== SAT1 – Diamine acetyltransferase 1 in Homo sapiens [P21673] ==

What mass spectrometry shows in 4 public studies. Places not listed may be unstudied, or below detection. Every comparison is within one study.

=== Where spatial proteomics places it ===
cytosol  NCI-H2009 cells

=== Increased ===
KRAS G12D vs wild-type KRAS expression, in human HEK293 Flp-In T-REx cells with tetracycline-induced KRAS-APEX2 fusion: 1.7× (n=3)
compound T (48 h) vs DMSO, in human PC3 cells: quantified only in PC3 T (n=3)
10 µM TCBPS vs DMSO (8 days), in in vitro differentiated human SGBS adipocytes: 1.8× (n=4)